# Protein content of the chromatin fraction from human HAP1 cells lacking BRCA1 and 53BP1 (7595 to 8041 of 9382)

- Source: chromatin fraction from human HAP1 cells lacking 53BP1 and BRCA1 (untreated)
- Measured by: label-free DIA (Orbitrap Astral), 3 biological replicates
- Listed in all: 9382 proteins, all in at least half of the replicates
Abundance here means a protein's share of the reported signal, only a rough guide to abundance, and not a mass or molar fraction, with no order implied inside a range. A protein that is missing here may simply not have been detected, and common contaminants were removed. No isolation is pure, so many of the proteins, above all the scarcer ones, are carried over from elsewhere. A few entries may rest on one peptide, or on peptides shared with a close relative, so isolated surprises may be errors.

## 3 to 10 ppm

| gene name | known location |
| --- | --- |
| ACVR1B | cell membrane |
| ACYP2 |  |
| ADCY6 | cell membrane and cell projection |
| AK7 | cytoplasm and cytosol |
| ALAD | cytoplasm and cytosol |
| ALCAM | cell membrane and cell projection |
| ALX1 | nucleus |
| AMOTL2 | recycling endosome and cytoplasm |
| ANGEL1 |  |
| ANKIB1 |  |
| ANKRD54 | nucleus and cytoplasm |
| ANO1 | apical cell membrane and presynapse |
| AP4B1 | Golgi |
| AP5S1 | cytoplasm and cytosol |
| APH1A | endoplasmic reticulum and Golgi |
| ARAP2 | cytoplasm |
| ARHGEF17 |  |
| ARMC7 |  |
| ARR3 | photoreceptor inner segment and cell projection |
| ARSA | endoplasmic reticulum and lysosome |
| ATF3 | nucleus |
| ATF6 | endoplasmic reticulum and Golgi |
| ATG101 | cytoplasm and preautophagosomal structure |
| ATP10D | cell membrane and endoplasmic reticulum |
| ATP11A | cell membrane and early endosome |
| ATP13A3 | recycling endosome membrane and early endosome membrane |
| ATXN1L | nucleus and cell projection |
| ATXN7 | nucleus and nucleolus |
| AURKAIP1 | mitochondrion and nucleus |
| B3GALNT2 | Golgi and endoplasmic reticulum |
| B3GNT2 | Golgi |
| B4GALNT1 | Golgi |
| BBS2 | cell projection and cilium membrane |
| BBS7 | cell projection and cilium membrane |
| BCL9L | nucleus |
| BICC1 | cytoplasm |
| BICRAL |  |
| BLOC1S1 | mitochondrion and cytoplasm |
| BORCS7 | lysosome |
| BRAF | nucleus and cytoplasm |
| BTN2A1 | membrane |
| BTN3A3/BTN3A1 | cell membrane |
| C1orf159 | membrane |
| C1orf43 | membrane and Golgi |
| C2CD2L | endoplasmic reticulum and cell membrane |
| C5orf34 |  |
| C6orf136 |  |
| C8orf58 |  |
| C9orf85 |  |
| CABLES2 |  |
| CADPS | synapse and cytoplasmic vesicle |
| CALB1 |  |
| CCDC126 | secreted |
| CCDC138 |  |
| CCDC14 | cytoplasm and cytoskeleton |
| CCNE1 | nucleus |
| CCSER2 | cytoplasm and cytoskeleton |
| CD46 | cytoplasmic vesicle and secretory vesicle |
| CDKN3 | cytoplasm and perinuclear region |
| CDS1 | endoplasmic reticulum |
| CELSR1 | cell membrane |
| CENATAC | cytoplasm and cytoskeleton |
| CHD6 | nucleus and nucleoplasm |
| CHIC2 | cell membrane and cytoplasmic vesicle |
| CIB1 | membrane and cell membrane |
| CLCN2 | cell membrane and basolateral cell membrane |
| CLSTN1 | postsynaptic cell membrane and endoplasmic reticulum |
| CMTM3 | membrane |
| CMTR2 | nucleus and cytoplasm |
| CNST | cell membrane and Golgi |
| COL9A1 | secreted and extracellular space |
| COX16 | mitochondrion |
| CPNE8 |  |
| CRACD | cytoplasm and cytosol |
| CRBN | cytoplasm and nucleus |
| CREB3L4 | endoplasmic reticulum and Golgi |
| CRTC2 | cytoplasm and nucleus |
| CRY2 | cytoplasm and nucleus |
| CSPP1 | cytoplasm and cytoskeleton |
| CUL9 | cytoplasm |
| CYB561 | cytoplasmic vesicle and secretory vesicle |
| DBF4 | nucleus |
| DCLRE1A | nucleus |
| DCUN1D3 | cell membrane and cytoplasm |
| DEAF1 | nucleus and cytoplasm |
| DENND2B | cytoplasm and cell cortex |
| DENND5A | Golgi |
| DEPDC5 | lysosome and cytoplasm |
| DEPDC7 |  |
| DGKH | cytoplasm and cell membrane |
| DGKZ | nucleus and cytoplasm |
| DHDDS | endoplasmic reticulum |
| DNAJB2 | cytoplasm and nucleus |
| DPH3 | cytoplasm and nucleus |
| DPP10 | cell membrane |
| DRAM2 | lysosome and photoreceptor inner segment |
| DTWD1 | nucleus |
| DUSP22 | cytoplasm |
| DUSP7 | cytoplasm |
| DYNLT2B | dynein axonemal particle |
| DYNLT3 | nucleus and cytoplasm |
| ECSIT | cytoplasm and nucleus |
| EEF1AKMT1 | cytoplasm |
| EFNA5 | cell membrane and membrane |
| EFR3A/EFR3B | cell membrane and cytoplasm |
| EHD2 | cell membrane and membrane |
| ELFN1 | membrane and cell projection |
| EMB | cell membrane and synapse |
| EME1 | nucleus and nucleolus |
| EN2 | nucleus |
| ENPP1 | cell membrane and basolateral cell membrane |
| ERCC8 | nucleus and chromosome |
| EVL | cytoplasm and cytoskeleton |
| EXOG | mitochondrion |
| EXPH5 |  |
| EZH1 | nucleus |
| FAM193B | cytoplasm and nucleus |
| FAM76A |  |
| FANCG | nucleus and cytoplasm |
| FASTK | mitochondrion |
| FBXL8 |  |
| FBXW4 |  |
| FCHO1 | membrane and clathrin-coated pit |
| FKBPL |  |
| FN1 | secreted and extracellular space |
| FRAT1 | cytoplasm |
| FREM2 | cell membrane |
| FZD6 | membrane and cell membrane |
| GALNT13 | Golgi |
| GALNT16 | Golgi |
| GAS2L3 | cytoplasm and cytoskeleton |
| GBA2 | endoplasmic reticulum and Golgi |
| GIGYF1 |  |
| GINM1 | membrane |
| GK5 | cytoplasm |
| GMIP |  |
| GORAB | cytoplasm and Golgi |
| GPN2 |  |
| GPN3 |  |
| GPR108 | Golgi |
| GRIP1 | cytoplasmic vesicle and perikaryon |
| GSDME | cell membrane and cytoplasm |
| H1-3 | nucleus and chromosome |
| HAGHL |  |
| HBQ1 |  |
| HELB | nucleus and cytoplasm |
| HMX3 | nucleus |
| HOXA9 | nucleus and cytoplasm |
| ICA1 | cytoplasm and cytosol |
| IFIH1 | cytoplasm and nucleus |
| IFNGR1 | cell membrane |
| IFT122 | cell projection and cilium |
| IFT140 | cytoplasm and cytoskeleton |
| IL12RB2 | membrane |
| IL13RA1 | membrane |
| INA |  |
| IRX5 | nucleus |
| ITGA9 | membrane |
| JAG1 | membrane and cell membrane |
| JUNB | nucleus |
| KATNBL1 | nucleus and cytoplasm |
| KIF27 | cytoplasm and cytoskeleton |
| KITLG | cell membrane and cytoplasm |
| KLHDC10 | nucleus and cytoplasm |
| KLHDC2 | nucleus |
| KLHL15 | nucleus |
| KMT5A | nucleus and chromosome |
| LDB1 | nucleus |
| LDLR | cell membrane and membrane |
| LHX1/LHX5 | nucleus |
| LHX2 | nucleus |
| LINC02872 |  |
| LIPE | cell membrane and membrane |
| LIPT2 | mitochondrion |
| LMBRD1 | endoplasmic reticulum and lysosome |
| LRP6 | cell membrane and endoplasmic reticulum |
| LRP8 | cell membrane and secreted |
| LRRC45 | cytoplasm and cytoskeleton |
| LRRC49 | cytoplasm and cytoskeleton |
| LUM | secreted and extracellular space |
| LZTR1 | endomembrane system and recycling endosome |
| MAGEH1 |  |
| MAP3K1 |  |
| MAP3K10/ERBB4/MAP3K21 |  |
| MAP3K21 |  |
| MAP4K2 | cytoplasm and basolateral cell membrane |
| MAPK6 | cytoplasm and nucleus |
| MAPKAP1 | cell membrane and endoplasmic reticulum |
| MAST1 | cell membrane and cytoplasm |
| MBNL3 | nucleus and cytoplasm |
| MBP | myelin membrane and nucleus |
| MBTPS2 | membrane and cytoplasm |
| MCF2L | cytoplasm and cell membrane |
| MCPH1 | cytoplasm and cytoskeleton |
| MCUB | mitochondrion |
| MED19 | nucleus |
| MEF2D | nucleus |
| MEIOC | cytoplasm and nucleus |
| METTL6 | cytoplasm and nucleus |
| MFSD14B | membrane |
| MFSD4B | apical cell membrane |
| MFSD8 | endosome membrane and lysosome |
| MICA | cell membrane and cytoplasm |
| MINDY2 |  |
| MINDY3 | nucleus |
| MISP3 |  |
| MLX | cytoplasm and nucleus |
| MOCS1 |  |
| MOG | cell membrane |
| MPV17L2 | membrane and mitochondrion |
| MROH8 |  |
| MSANTD4 |  |
| MSH5 |  |
| MSL2 | nucleus and chromosome |
| MT-ND5 | mitochondrion |
| MTMR4 | early endosome membrane and recycling endosome membrane |
| MTRES1 | mitochondrion |
| MTSS2 | cytoplasm and cell projection |
| MTURN | cytoplasm |
| NAA80 | cytoplasm and cytosol |
| NELL2 | secreted |
| NEXMIF | nucleus and cytoplasm |
| NFATC4 | cytoplasm and nucleus |
| NFE2L1 | endoplasmic reticulum and nucleus |
| NGEF | cytoplasm and membrane |
| NGRN | nucleus and secreted |
| NHLRC3 | secreted |
| NHSL2 |  |
| NIBAN1 | cytoplasm and membrane |
| NKAPD1 |  |
| NMRAL1 | cytoplasm and perinuclear region |
| NOCT | cytoplasm and nucleus |
| NOL4/NOL4L | nucleus and nucleolus |
| NOL4L |  |
| NUDT18 |  |
| NUDT22 |  |
| NXPH4 | secreted |
| ODF2 | cytoplasm and cytoskeleton |
| OFD1 | cytoplasm and cytoskeleton |
| P2RX4 | cell membrane and lysosome |
| PABPC1L | cytoplasm |
| PARL | mitochondrion and nucleus |
| PBLD |  |
| PCDHB1 | cell membrane |
| PCSK6 | secreted and endoplasmic reticulum |
| PELI2 |  |
| PER1 | nucleus and cytoplasm |
| PFKFB4 |  |
| PGAP1 | endoplasmic reticulum |
| PHETA1 | early endosome and recycling endosome |
| PICK1 | cytoplasm and perinuclear region |
| PIGM | endoplasmic reticulum |
| PIK3CB | cytoplasm and nucleus |
| PKIG |  |
| PLA2G7 | secreted and extracellular space |
| PLCB4 | cell membrane |
| PLEKHG2 |  |
| POC5 | cytoplasm and cytoskeleton |
| POF1B | cell junction and tight junction |
| POLI | nucleus |
| POLQ | nucleus and chromosome |
| POMT1 | endoplasmic reticulum |
| POMT2 | endoplasmic reticulum |
| PPDPF |  |
| PPP1R16A | cell membrane |
| PPP1R37 |  |
| PREX1 | cytoplasm and cytosol |
| PRKCA | cytoplasm and cell membrane |
| PRKCQ/PRKCD | cytoplasm and cell membrane |
| PROX1 | nucleus |
| PRXL2C |  |
| PSMG4 |  |
| PTH1R/BLTP3A | cell membrane |
| PTOV1 | cytoplasm and nucleus |
| R3HCC1L |  |
| RAB11FIP2 | cell projection and phagocytic cup |
| RAB30 | membrane and Golgi |
| RAB40C | cell membrane and cytoplasm |
| RAPH1 | cell membrane and cell projection |
| RASA2 | cytoplasm and perinuclear region |
| RASSF2 | nucleus and cytoplasm |
| RASSF5 | cytoplasm and cytoskeleton |
| RASSF6 |  |
| RASSF8 |  |
| RBKS | cytoplasm and nucleus |
| RBL1 | nucleus |
| REV1 | nucleus |
| RFWD3 | nucleus and pml body |
| RGS19 | membrane |
| RNF130 | membrane and cytoplasm |
| RNF141 | membrane |
| RNF216 | cytoplasm and cytoplasmic vesicle |
| RNF41 |  |
| RNF6 | nucleus and cytoplasm |
| RNF8 | nucleus and cytoplasm |
| ROGDI | nucleus and presynapse |
| RSAD1 | mitochondrion |
| RTEL1 | nucleus |
| RTKN2 |  |
| RWDD2B |  |
| S100PBP | nucleus |
| SARAF | endoplasmic reticulum |
| SCMH1 | nucleus |
| SDC4 | membrane and secreted |
| SDCCAG8 | cytoplasm and cytoskeleton |
| SDHC | mitochondrion |
| SEMA4B | membrane |
| SGK3 | cytoplasmic vesicle and early endosome |
| SHQ1 | cytoplasm and cytosol |
| SHROOM1 | cytoplasm and cytoskeleton |
| SIX1 | nucleus and cytoplasm |
| SIX5 | cytoplasm and nucleus |
| SLAIN1 | cytoplasm and cytoskeleton |
| SLC20A2 | cell membrane and apical cell membrane |
| SLC25A14 | mitochondrion |
| SLC25A32 | mitochondrion |
| SLC25A33 | mitochondrion |
| SLC26A2 | cell membrane and apical cell membrane |
| SLC27A1 | cell membrane and endomembrane system |
| SLC29A3 | lysosome and late endosome membrane |
| SLC2A5 | apical cell membrane and cell membrane |
| SLC38A7 | lysosome and cell projection |
| SLC43A1 | cell membrane and apical cell membrane |
| SLC7A11 | cell membrane and cell projection |
| SLCO6A1 | cell membrane |
| SLF2 | nucleus and pml body |
| SLIT2 | secreted |
| SMIM11 | membrane |
| SMIM7 | membrane |
| SMUG1 | nucleus |
| SMYD4 | nucleus and cytoplasm |
| SNX13 | early endosome membrane |
| SNX22 | cytoplasmic vesicle membrane |
| SOCS6 |  |
| SOX21 | nucleus |
| SPG7 | mitochondrion |
| SPHK2 | cytoplasm and nucleus |
| SPIN2B | nucleus |
| SPRED2/SPRED1 | cell membrane and cytoplasmic vesicle |
| SPRYD3 |  |
| SSX2IP | cell junction and adherens junction |
| ST7L/ST7 | membrane |
| STEAP1 | endosome membrane and cell membrane |
| STIL | cytoplasm and cytosol |
| STMN3 | Golgi and cell projection |
| STRADB | nucleus and cytoplasm |
| STRIP2 | cytoplasm |
| SUN2 | nucleus and endosome membrane |
| SUPT3H | nucleus |
| SUV39H2 | nucleus and chromosome |
| SYK | cell membrane and cytoplasm |
| TAF1B | nucleus and nucleolus |
| TAF1C | nucleus and nucleolus |
| TATDN2 | nucleus |
| TBC1D12/TBC1D14 | endosome |
| TBC1D16 |  |
| TBC1D30 | cell membrane |
| TBC1D9 |  |
| TBX3 | nucleus |
| TC2N | nucleus |
| TCF4/TCF3/TCF12 | nucleus |
| TECPR1 | cytoplasmic vesicle and autophagosome membrane |
| TET2 | nucleus and chromosome |
| TFCP2L1 | nucleus |
| TGIF1/TGIF2 | nucleus |
| THAP11 | nucleus and cytoplasm |
| TIAM2 | cytoplasm and cell projection |
| TIMM10 | mitochondrion |
| TLNRD1 |  |
| TM2D3 | membrane |
| TMCO6 | membrane |
| TMEM177 | mitochondrion |
| TMEM260 | endoplasmic reticulum and membrane |
| TMEM39A | endoplasmic reticulum |
| TMEM47 | membrane and cell junction |
| TMEM67 | cell membrane and endoplasmic reticulum |
| TNFAIP1/KCTD13/KCTD10 | cytoplasm and nucleus |
| TNK2 | cell membrane and nucleus |
| TNRC6C |  |
| TOP1MT | mitochondrion |
| TPBGL | membrane |
| TPCN2 | late endosome membrane and lysosome |
| TPRN | cell projection and stereocilium |
| TPRXL | nucleus |
| TRAF3IP1 | cytoplasm and cytoskeleton |
| TRAF4 | cytoplasm and nucleus |
| TRIAP1 | mitochondrion |
| TRIM14 | mitochondrion and cytoplasmic vesicle |
| TRIM71 | cytoplasm and p-body |
| TSC22D2 |  |
| TTC17 | cytoplasm and cell membrane |
| TTC33 |  |
| TTC7A | cytoplasm and cell membrane |
| TTC8 | cytoplasm and cytoskeleton |
| TTC9 |  |
| TTF1 | nucleus and nucleolus |
| TUSC1 |  |
| UBE3D | cytoplasm |
| UBR3 | membrane |
| UBTD1 |  |
| UBTD2 | cytoplasm |
| ULK1 | cytoplasm and cytosol |
| UNC93B1 | endoplasmic reticulum and endosome |
| USP54 |  |
| UXS1 | Golgi |
| VANGL2 | cell membrane |
| VPS28 | cell membrane and late endosome membrane |
| VPS54 | Golgi and membrane |
| VWA5B2 |  |
| WASF3 | cytoplasm and cytoskeleton |
| WDR17 |  |
| WDR24 | lysosome |
| WDR25 |  |
| WDR62 | nucleus and cytoplasm |
| WHAMM | cytoplasm and endoplasmic reticulum |
| WT1 | nucleus and nucleolus |
| WWC3 | cytoplasm and cytosol |
| WWOX | cytoplasm and nucleus |
| XYLT2 | Golgi and secreted |
| YAE1 | cytoplasm and nucleus |
| YBEY | nucleus |
| ZBED5 |  |
| ZBTB39 | nucleus |
| ZBTB43 | nucleus |
| ZC3H6 |  |
| ZCCHC10 |  |
| ZCCHC2 |  |
| ZEB1 | nucleus |
| ZFP1 | nucleus |
| ZFYVE27 | recycling endosome membrane and endoplasmic reticulum |
| ZKSCAN1 | nucleus |
| ZNF182/ZNF268/ZNF248 | nucleus |
| ZNF195 | nucleus |
| ZNF507 | nucleus |
| ZNF518A | nucleus |
| ZNF536 | nucleus |
| ZNF581 | nucleus |
| ZNF627 | nucleus |
| ZNF639 | nucleus |
| ZNF646 | nucleus |
| ZNF655 | nucleus |
| ZNF668 | nucleus |
| ZNF703 | nucleus and cytoplasm |
| ZNF813/ZNF761/ZNF845 | nucleus |
| ZNHIT1 | nucleus |
| ZNRF1 | endosome and lysosome |
| ZRANB1 | cytoplasm and nucleus |